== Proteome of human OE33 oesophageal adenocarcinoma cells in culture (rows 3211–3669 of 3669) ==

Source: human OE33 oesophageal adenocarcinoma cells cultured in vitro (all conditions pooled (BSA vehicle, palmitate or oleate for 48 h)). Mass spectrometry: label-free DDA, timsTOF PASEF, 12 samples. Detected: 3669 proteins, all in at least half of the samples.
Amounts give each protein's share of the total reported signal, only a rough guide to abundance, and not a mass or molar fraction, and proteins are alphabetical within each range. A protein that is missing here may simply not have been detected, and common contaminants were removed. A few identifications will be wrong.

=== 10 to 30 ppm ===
gene	description
AFAP1L2	Actin filament-associated protein 1-like 2
AFF4	AF4/FMR2 family member 4
AGPAT5	1-acyl-sn-glycerol-3-phosphate acyltransferase epsilon
AHR	Aryl hydrocarbon receptor
AKAP13	A-kinase anchor protein 13
ALG5	Dolichyl-phosphate beta-glucosyltransferase
AMPD3	AMP deaminase 3
ANAPC5	Anaphase-promoting complex subunit 5
AP3M1	AP-3 complex subunit mu-1
ARF4	ADP-ribosylation factor 4
ARHGAP12	Rho GTPase-activating protein 12
ARHGAP29	Rho GTPase-activating protein 29
ARHGEF11	Rho guanine nucleotide exchange factor 11
ARHGEF2	Rho guanine nucleotide exchange factor 2
ARMC9	LisH domain-containing protein ARMC9
ARSA	Arylsulfatase A
ASH2L	Set1/Ash2 histone methyltransferase complex subunit ASH2
ATG9A	Autophagy-related protein 9A
B3GNT3	N-acetyllactosaminide beta-1,3-N-acetylglucosaminyltransferase 3
BCKDHA	2-oxoisovalerate dehydrogenase subunit alpha, mitochondrial
BPNT2	Golgi-resident adenosine 3',5'-bisphosphate 3'-phosphatase
BRAP	BRCA1-associated protein
BRAT1	Integrator complex assembly factor BRAT1
BYSL	Bystin
C11orf54	Ester hydrolase C11orf54
CA2	Carbonic anhydrase 2
CCDC97	Coiled-coil domain-containing protein 97
CCNT1	Cyclin-T1
CDA	Cytidine deaminase
CDK9	Cyclin-dependent kinase 9
CEP41	Centrosomal protein of 41 kDa
CGGBP1	CGG triplet repeat-binding protein 1
CHAMP1	Chromosome alignment-maintaining phosphoprotein 1
CIAO1	Probable cytosolic iron-sulfur protein assembly protein CIAO1
CIAO2B	Cytosolic iron-sulfur assembly component 2B
CLPP	ATP-dependent Clp protease proteolytic subunit, mitochondrial
CMTR2	Cap-specific mRNA (nucleoside-2'-O-)-methyltransferase 2
CREBBP/EP300	CREB-binding protein
CSK	Tyrosine-protein kinase CSK
CSNK1G3/CSNK1G2	Casein kinase I isoform gamma-3
CSTF2	Cleavage stimulation factor subunit 2
CTCF	Transcriptional repressor CTCF
CTPS2	CTP synthase 2
CYB5R1	NADH-cytochrome b5 reductase 1
CYP20A1	Cytochrome P450 20A1
CYP51A1	Lanosterol 14-alpha demethylase
DCAF7	DDB1- and CUL4-associated factor 7
DDX19A	ATP-dependent RNA helicase DDX19A
DDX20	Probable ATP-dependent RNA helicase DDX20
DDX24	ATP-dependent RNA helicase DDX24
DDX41	Probable ATP-dependent RNA helicase DDX41
DDX60L	Probable ATP-dependent RNA helicase DDX60-like
DHX37	Probable ATP-dependent RNA helicase DHX37
DUSP14	Dual specificity protein phosphatase 14
EEFSEC	Selenocysteine-specific elongation factor
EHBP1	EH domain-binding protein 1
EHHADH	Peroxisomal bifunctional enzyme
EIF5A2	Eukaryotic translation initiation factor 5A-2
ETFA	Electron transfer flavoprotein subunit alpha, mitochondrial
ETFDH	Electron transfer flavoprotein-ubiquinone oxidoreductase, mitochondrial
EYA3	Protein phosphatase EYA3
FAHD2A/FAHD2B	Oxaloacetate tautomerase FAHD2A, mitochondrial
FAS	Tumor necrosis factor receptor superfamily member 6
FAT1	Protocadherin Fat 1
FHIP2A	FHF complex subunit HOOK interacting protein 2A
FLNC	Filamin-C
FN3KRP	Ketosamine-3-kinase
FNBP4	Formin-binding protein 4
FNDC3B	Fibronectin type III domain-containing protein 3B
GATAD2B	Transcriptional repressor p66-beta
GDPD3	Lysophospholipase D GDPD3
GK/GK3/GK2	Glycerol kinase
GLRX	Glutaredoxin-1
GPAT3	Glycerol-3-phosphate acyltransferase 3
GPATCH4	G patch domain-containing protein 4
GPX1	Glutathione peroxidase 1
GSDMD	Gasdermin-D
GSS	Glutathione synthetase
GTF2H3	General transcription factor IIH subunit 3
GULP1	PTB domain-containing engulfment adapter protein 1
H2AX	Histone H2AX
HMGCL	Hydroxymethylglutaryl-CoA lyase, mitochondrial
HMGN3	High mobility group nucleosome-binding domain-containing protein 3
HS2ST1	Heparan sulfate 2-O-sulfotransferase 1
HSPBP1	Hsp70-binding protein 1
HTT	Huntingtin
IKBIP	Inhibitor of nuclear factor kappa-B kinase-interacting protein
INTS13	Integrator complex subunit 13
INTS4	Integrator complex subunit 4
INTS5	Integrator complex subunit 5
INTS6	Integrator complex subunit 6
IREB2	Iron-responsive element-binding protein 2
IRF2BP1	Interferon regulatory factor 2-binding protein 1
ITPRIP	Inositol 1,4,5-trisphosphate receptor-interacting protein
KDM3B	Lysine-specific demethylase 3B
KIAA1217	Sickle tail protein homolog
LAMB3	Laminin subunit beta-3
LARS2	Leucine--tRNA ligase, mitochondrial
LCN2	Neutrophil gelatinase-associated lipocalin
LEO1	RNA polymerase-associated protein LEO1
LHPP	Phospholysine phosphohistidine inorganic pyrophosphate phosphatase
LIMCH1	LIM and calponin homology domains-containing protein 1
LRG1	Leucine-rich alpha-2-glycoprotein
LRIF1	Ligand-dependent nuclear receptor-interacting factor 1
LRP1	Prolow-density lipoprotein receptor-related protein 1
LRRC20	Leucine-rich repeat-containing protein 20
LRSAM1	E3 ubiquitin-protein ligase LRSAM1
LY75	Lymphocyte antigen 75
MAOB	Amine oxidase [flavin-containing] B
MAP3K20	Mitogen-activated protein kinase kinase kinase 20
MAP7D1	MAP7 domain-containing protein 1
MASTL	Serine/threonine-protein kinase greatwall
MAX	Protein max
MAZ	Myc-associated zinc finger protein
MB21D2	Nucleotidyltransferase MB21D2
MCCC1	Methylcrotonoyl-CoA carboxylase subunit alpha, mitochondrial
MED24	Mediator of RNA polymerase II transcription subunit 24
MELTF	Melanotransferrin
METTL3	N(6)-adenosine-methyltransferase catalytic subunit METTL3
MIA3	Transport and Golgi organization protein 1 homolog
MIOS	GATOR2 complex protein MIOS
MPRIP	Myosin phosphatase Rho-interacting protein
MRPL39	Large ribosomal subunit protein mL39
MRPS18A	Large ribosomal subunit protein mL66
MRPS2	Small ribosomal subunit protein uS2m
MRTFB	Myocardin-related transcription factor B
MT-ATP8	ATP synthase F(0) complex subunit 8
MT-ND5	NADH-ubiquinone oxidoreductase chain 5
MTA1	Metastasis-associated protein MTA1
MUC4	Mucin-4
NAA35	N-alpha-acetyltransferase 35, NatC auxiliary subunit
NADK2	NAD kinase 2, mitochondrial
NAPG	Gamma-soluble NSF attachment protein
NBN	Nibrin
NCAPG2	Condensin-2 complex subunit G2
NCAPH2	Condensin-2 complex subunit H2
NCDN	Neurochondrin
NDUFAF1	Complex I intermediate-associated protein 30, mitochondrial
NEMF	Ribosome quality control complex subunit NEMF
NF2	Merlin
NFIC/NFIX/NFIA	Nuclear factor 1 C-type
NISCH	Nischarin
NPC1	NPC intracellular cholesterol transporter 1
NRDC	Nardilysin
NRP1	Neuropilin-1
NTPCR	Cancer-related nucleoside-triphosphatase
NUB1	NEDD8 ultimate buster 1
NUDCD3	NudC domain-containing protein 3
NUDT15	Nucleotide triphosphate diphosphatase NUDT15
NUP58	Nucleoporin p58/p45
NUP88	Nuclear pore complex protein Nup88
OTUD4	OTU domain-containing protein 4
P4HA2	Prolyl 4-hydroxylase subunit alpha-2
PAK4	Serine/threonine-protein kinase PAK 4
PALM2AKAP2	PALM2-AKAP2 fusion protein
PAM	Peptidyl-glycine alpha-amidating monooxygenase
PANK4	4'-phosphopantetheine phosphatase
PAPOLA/PAPOLB	Poly(A) polymerase alpha
PARP14	Protein mono-ADP-ribosyltransferase PARP14
PAXBP1	PAX3- and PAX7-binding protein 1
PCBD1	Pterin-4-alpha-carbinolamine dehydratase
PCIF1	mRNA (2'-O-methyladenosine-N(6)-)-methyltransferase
PDXP	Chronophin
PELO	Protein pelota homolog
PFKFB2	6-phosphofructo-2-kinase/fructose-2,6-bisphosphatase 2
PHLDA1	Pleckstrin homology-like domain family A member 1
PI4K2A	Phosphatidylinositol 4-kinase type 2-alpha
PLBD2	Putative phospholipase B-like 2
PLK1	Serine/threonine-protein kinase PLK1
PM20D2	Xaa-Arg dipeptidase
POLA1	DNA polymerase alpha catalytic subunit
POLR3C	DNA-directed RNA polymerase III subunit RPC3
POMK	Protein O-mannose kinase
PPFIBP2	Liprin-beta-2
PPIL2	RING-type E3 ubiquitin-protein ligase PPIL2
PPP2R1B	Serine/threonine-protein phosphatase 2A 65 kDa regulatory subunit A beta isoform
PPP2R5C/PPP2R5E	Serine/threonine-protein phosphatase 2A 56 kDa regulatory subunit gamma isoform
PPP4R2	Serine/threonine-protein phosphatase 4 regulatory subunit 2
PPWD1	Peptidylprolyl isomerase domain and WD repeat-containing protein 1
PRCP	Lysosomal Pro-X carboxypeptidase
PRKD2/PRKD3/PRKD1	Serine/threonine-protein kinase D2
PTK7	Inactive tyrosine-protein kinase 7
R3HDM4	R3H domain-containing protein 4
RALGPS2	Ras-specific guanine nucleotide-releasing factor RalGPS2
RANBP9	Ran-binding protein 9
RBL1	Retinoblastoma-like protein 1
RBM26	RNA-binding protein 26
RETSAT	All-trans-retinol 13,14-reductase
RHBDD2	Rhomboid domain-containing protein 2
RHOG	Rho-related GTP-binding protein RhoG
RIN1	Ras and Rab interactor 1
RIOK1	Serine/threonine-protein kinase RIO1
RIPK2	Receptor-interacting serine/threonine-protein kinase 2
RRAS	Ras-related protein R-Ras
RRP1	Ribosomal RNA processing protein 1 homolog A
RSBN1	Lysine-specific demethylase 9
SDSL	Serine dehydratase-like
SH3BP4	SH3 domain-binding protein 4
SKIC3	Superkiller complex protein 3
SLC12A4/SLC12A6	Solute carrier family 12 member 4
SLC27A1	Long-chain fatty acid transport protein 1
SLMAP	Sarcolemmal membrane-associated protein
SNRPG/SNRPGP15	Small nuclear ribonucleoprotein G
SP100	Nuclear autoantigen Sp-100
SPAST	Spastin
SPATS2	Spermatogenesis-associated serine-rich protein 2
SPECC1L	Cytospin-A
SPRYD4	SPRY domain-containing protein 4
SRGAP2/SRGAP2B/SRGAP2C	SLIT-ROBO Rho GTPase-activating protein 2
SUSD2	Sushi domain-containing protein 2
SVIL	Supervillin
SYNRG	Synergin gamma
TBC1D4	TBC1 domain family member 4
TDP2	Tyrosyl-DNA phosphodiesterase 2
TERF2	Telomeric repeat-binding factor 2
TFAP2E/TFAP2A/TFAP2B	Transcription factor AP-2-epsilon
TFB2M	Dimethyladenosine transferase 2, mitochondrial
THBD	Thrombomodulin
THOC3	THO complex subunit 3
TIMMDC1	Complex I assembly factor TIMMDC1, mitochondrial
TMED1	Transmembrane emp24 domain-containing protein 1
TMED5	Transmembrane emp24 domain-containing protein 5
TMEM214	Transmembrane protein 214
TMEM33	Transmembrane protein 33
TMEM70	Transmembrane protein 70, mitochondrial
TNFRSF10A	Tumor necrosis factor receptor superfamily member 10A
TNRC6B	Trinucleotide repeat-containing gene 6B protein
TOM1L2	TOM1-like protein 2
TOR1AIP1	Torsin-1A-interacting protein 1
TRAPPC8	Trafficking protein particle complex subunit 8
TRIP11	Thyroid receptor-interacting protein 11
TRMT10A	tRNA methyltransferase 10 homolog A
TSTD1	Thiosulfate:glutathione sulfurtransferase
TTI1	TELO2-interacting protein 1 homolog
TUBB4A	Tubulin beta-4A chain
TUBGCP3	Gamma-tubulin complex component 3
TXNL1	Thioredoxin-like protein 1
UBAP1	Ubiquitin-associated protein 1
UHRF2	E3 ubiquitin-protein ligase UHRF2
UPF2	Regulator of nonsense transcripts 2
URB2	Unhealthy ribosome biogenesis protein 2 homolog
USP28	Ubiquitin carboxyl-terminal hydrolase 28
UTRN	Utrophin
VANGL1	Vang-like protein 1
VIRMA	Protein virilizer homolog
VMA12	Vacuolar ATPase assembly protein VMA12
VPS11	Vacuolar protein sorting-associated protein 11 homolog
VPS18	Vacuolar protein sorting-associated protein 18 homolog
WAC	WW domain-containing adapter protein with coiled-coil
WARS2	Tryptophan--tRNA ligase, mitochondrial
WDR6	tRNA (34-2'-O)-methyltransferase regulator WDR6
WTAP	Pre-mRNA-splicing regulator WTAP
XRCC4	DNA repair protein XRCC4
YES1	Tyrosine-protein kinase Yes
ZC3H4	Zinc finger CCCH domain-containing protein 4
ZC3H8	Zinc finger CCCH domain-containing protein 8
ZFYVE16	Zinc finger FYVE domain-containing protein 16
ZMYND8	MYND-type zinc finger-containing chromatin reader ZMYND8
ZNF629	Zinc finger protein 629
ZPR1	Zinc finger protein ZPR1

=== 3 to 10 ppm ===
gene	protein name
ABCC3	ATP-binding cassette sub-family C member 3
ABLIM3	Actin-binding LIM protein 3
ACTR1B	Beta-centractin
ACY1	Aminoacylase-1
ADAM15	Disintegrin and metalloproteinase domain-containing protein 15
ADD3	Gamma-adducin
AFG2B	ATPase family gene 2 protein homolog B
AGAP3	Arf-GAP with GTPase, ANK repeat and PH domain-containing protein 3
AGO1	Protein argonaute-1
AGPAT4	1-acyl-sn-glycerol-3-phosphate acyltransferase delta
AGRN	Agrin
AKR1C3	Aldo-keto reductase family 1 member C3
ARHGEF10	Rho guanine nucleotide exchange factor 10
ARL3	ADP-ribosylation factor-like protein 3
ARMC8	Armadillo repeat-containing protein 8
ATP13A1	Endoplasmic reticulum transmembrane helix translocase
BAX	Apoptosis regulator BAX
BCKDHB	2-oxoisovalerate dehydrogenase subunit beta, mitochondrial
BLM	RecQ-like DNA helicase BLM
BRD2	Bromodomain-containing protein 2
CAMSAP2	Calmodulin-regulated spectrin-associated protein 2
CAVIN3	Caveolae-associated protein 3
CCDC22	Coiled-coil domain-containing protein 22
CCDC51	Mitochondrial potassium channel
CD2BP2	CD2 antigen cytoplasmic tail-binding protein 2
CDC42BPA	Serine/threonine-protein kinase MRCK alpha
CDK5	Cyclin-dependent kinase 5
CES1	Liver carboxylesterase 1
CFDP1	Craniofacial development protein 1
CHCHD5	Coiled-coil-helix-coiled-coil-helix domain-containing protein 5
CHD1L	Chromodomain-helicase-DNA-binding protein 1-like
CHPF	Chondroitin sulfate synthase 2
CLDN7	Claudin-7
CNPY4	Protein canopy homolog 4
COBL	Protein cordon-bleu
COQ8B	Atypical kinase COQ8B, mitochondrial
CREG1	Protein CREG1
CTSL	Procathepsin L
DCAF1	DDB1- and CUL4-associated factor 1
DDX49	Probable ATP-dependent RNA helicase DDX49
DGLUCY	D-glutamate cyclase, mitochondrial
DHX57	Putative ATP-dependent RNA helicase DHX57
DNAJB4	DnaJ homolog subfamily B member 4
DNAJC16	DnaJ homolog subfamily C member 16
DPYSL2	Dihydropyrimidinase-related protein 2
DUSP23	Dual specificity protein phosphatase 23
EEF1A2	Elongation factor 1-alpha 2
EIF2AK4	eIF-2-alpha kinase GCN2
EIF2D	Eukaryotic translation initiation factor 2D
EIF4EBP2	Eukaryotic translation initiation factor 4E-binding protein 2
ELMOD2	ELMO domain-containing protein 2
ELOA	Elongin-A
ELP2	Elongator complex protein 2
EOGT	EGF domain-specific O-linked N-acetylglucosamine transferase
ERCC2	General transcription and DNA repair factor IIH helicase subunit XPD
ERRFI1	ERBB receptor feedback inhibitor 1
EXOC6B	Exocyst complex component 6B
EXOSC8	Exosome complex component RRP43
FADS3	Fatty acid desaturase 3
FAM169A	Soluble lamin-associated protein of 75 kDa
FAM234A	Protein FAM234A
FANCD2	Fanconi anemia group D2 protein
FBXL12	F-box/LRR-repeat protein 12
FBXO28	F-box only protein 28
FERMT2	Fermitin family homolog 2
FIP1L1	Pre-mRNA 3'-end-processing factor FIP1
FPGT	Fucose-1-phosphate guanylyltransferase
GAS6	Growth arrest-specific protein 6
GBA1	Lysosomal acid glucosylceramidase
GDPGP1	GDP-D-glucose phosphorylase 1
GOPC	Golgi-associated PDZ and coiled-coil motif-containing protein
GPALPP1	GPALPP motifs-containing protein 1
GPX4	Phospholipid hydroperoxide glutathione peroxidase GPX4
GRWD1	Glutamate-rich WD repeat-containing protein 1
GTF2H1	General transcription factor IIH subunit 1
HECTD1	E3 ubiquitin-protein ligase HECTD1
HERC2/HERC2P3	E3 ubiquitin-protein ligase HERC2
HID1	Protein HID1
HMOX1	Heme oxygenase 1
HSDL1	Inactive hydroxysteroid dehydrogenase-like protein 1
HSPA13	Heat shock 70 kDa protein 13
ICMT	Protein-S-isoprenylcysteine O-methyltransferase
IRF2BPL	Probable E3 ubiquitin-protein ligase IRF2BPL
ITPR2	Inositol 1,4,5-trisphosphate-gated calcium channel ITPR2
KANK1/KANK2	KN motif and ankyrin repeat domain-containing protein 1
KCNAB2	Voltage-gated potassium channel subunit beta-2
LACTB	Serine beta-lactamase-like protein LACTB, mitochondrial
LDLR	Low-density lipoprotein receptor
LLGL1	Lethal(2) giant larvae protein homolog 1
LRRFIP2	Leucine-rich repeat flightless-interacting protein 2
LTV1	Protein LTV1 homolog
MCAM	Cell surface glycoprotein MUC18
MMP1	Interstitial collagenase
MSI2	RNA-binding protein Musashi homolog 2
MTHFS	5-formyltetrahydrofolate cyclo-ligase
MTR	Methionine synthase
NBAS	NBAS subunit of NRZ tethering complex
NCKIPSD	NCK-interacting protein with SH3 domain
NDEL1/NDE1	Nuclear distribution protein nudE-like 1
NDUFAF5	Arginine-hydroxylase NDUFAF5, mitochondrial
NDUFB6	NADH dehydrogenase [ubiquinone] 1 beta subcomplex subunit 6
NFXL1	NF-X1-type zinc finger protein NFXL1
NME7	Nucleoside diphosphate kinase homolog 7
NPC2	NPC intracellular cholesterol transporter 2
NUCKS1	Nuclear ubiquitous casein and cyclin-dependent kinase substrate 1
OSBPL10	Oxysterol-binding protein-related protein 10
OSGEP	tRNA N6-adenosine threonylcarbamoyltransferase
OTUD6B	Deubiquitinase OTUD6B
PAK1IP1	p21-activated protein kinase-interacting protein 1
PALLD	Palladin
PAPSS2	Bifunctional 3'-phosphoadenosine 5'-phosphosulfate synthase 2
PAXX	Protein PAXX
PCCA	Propionyl-CoA carboxylase alpha chain, mitochondrial
PHKA1	Phosphorylase b kinase regulatory subunit alpha, skeletal muscle isoform
PIK3C3	Phosphatidylinositol 3-kinase catalytic subunit type 3
PLEKHA5	Pleckstrin homology domain-containing family A member 5
PLOD2	Procollagen-lysine,2-oxoglutarate 5-dioxygenase 2
POMP	Proteasome maturation protein
PRKCA/PRKCB	Protein kinase C alpha type
PTGR3	Prostaglandin reductase 3
PTPRF	Receptor-type tyrosine-protein phosphatase F
Q6ZSR9	Uncharacterized protein FLJ45252
RAB13	Ras-related protein Rab-13
RAB3D/RAB3A	Ras-related protein Rab-3D
RBM6	RNA-binding protein 6
RDH10	Retinol dehydrogenase 10
RNF31	E3 ubiquitin-protein ligase RNF31
RNMT	mRNA cap guanine-N(7) methyltransferase
RPL26L1	Ribosomal protein uL24-like
RPS6KA5	Ribosomal protein S6 kinase alpha-5
RRAGC/RRAGD	Ras-related GTP-binding protein C
SARS2	Serine--tRNA ligase, mitochondrial
SCAMP2	Secretory carrier-associated membrane protein 2
SCRN2	Secernin-2
SEC11C	Signal peptidase complex catalytic subunit SEC11C
SELENOF	Selenoprotein F
SFXN2	Sideroflexin-2
SH3BGRL	Adapter SH3BGRL
SLC38A10	Solute carrier family 38 member 10
SLX9	Ribosome biogenesis protein SLX9 homolog
SMAD4	Mothers against decapentaplegic homolog 4
SMG8	Nonsense-mediated mRNA decay factor SMG8
SMPDL3B	Acid sphingomyelinase-like phosphodiesterase 3b
SMURF2	E3 ubiquitin-protein ligase SMURF2
SP3	Transcription factor Sp3
STRBP	Spermatid perinuclear RNA-binding protein
STX18	Syntaxin-18
SURF6	Surfeit locus protein 6
TBC1D5	TBC1 domain family member 5
TBC1D9B	TBC1 domain family member 9B
TBCE	Tubulin-specific chaperone E
TELO2	Telomere length regulation protein TEL2 homolog
TFDP1	Transcription factor Dp-1
TIGAR	Fructose-2,6-bisphosphatase TIGAR
TMCO1	Calcium load-activated calcium channel
TMX3	Protein disulfide-isomerase TMX3
TMX4	Thioredoxin-related transmembrane protein 4
TNIK	TRAF2 and NCK-interacting protein kinase
TTC4	Tetratricopeptide repeat protein 4
TTC5	Tetratricopeptide repeat protein 5
TUBGCP4	Gamma-tubulin complex component 4
TXNL4A	Thioredoxin-like protein 4A
UBE2V1	Ubiquitin-conjugating enzyme E2 variant 1
USP11	Ubiquitin carboxyl-terminal hydrolase 11
UTP3	Something about silencing protein 10
VARS2	Valine--tRNA ligase, mitochondrial
WASL	Actin nucleation-promoting factor WASL
WFS1	Wolframin
XPC	DNA repair protein complementing XP-C cells
ZC3H11A	Zinc finger CCCH domain-containing protein 11A
ZNF24	Zinc finger protein 24
ZNF512	Zinc finger protein 512
ZNF787	Zinc finger protein 787
ZZEF1	Zinc finger ZZ-type and EF-hand domain-containing protein 1

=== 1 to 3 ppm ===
symbol	protein
AIG1	Androgen-induced gene 1 protein
ARID1A	AT-rich interactive domain-containing protein 1A
ASRGL1	Isoaspartyl peptidase/L-asparaginase
ATPAF2	ATP synthase mitochondrial F1 complex assembly factor 2
BCAM	Basal cell adhesion molecule
C18orf32	UPF0729 protein C18orf32
FARP1	FERM, ARHGEF and pleckstrin domain-containing protein 1
G6PC3	Glucose-6-phosphatase 3
LUZP1	Leucine zipper protein 1
MFGE8	Lactadherin
MME	Neprilysin
MTARC1	Mitochondrial amidoxime-reducing component 1
MTFR1L	Mitochondrial fission regulator 1-like
NR3C1	Glucocorticoid receptor
PHLDB2	Pleckstrin homology-like domain family B member 2
PLCD3	1-phosphatidylinositol 4,5-bisphosphate phosphodiesterase delta-3
PTPN2	Tyrosine-protein phosphatase non-receptor type 2
RAB2B	Ras-related protein Rab-2B
SIL1	Nucleotide exchange factor SIL1
TCF25	Ribosome quality control complex subunit TCF25

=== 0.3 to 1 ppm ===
gene	description
MACROH2A2	Core histone macro-H2A.2
MAGED2	Melanoma-associated antigen D2
TCEAL3/TCEAL6/TCEAL5	Transcription elongation factor A protein-like 3

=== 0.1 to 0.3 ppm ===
gene	name
CKB	Creatine kinase B-type
RAB32	Ras-related protein Rab-32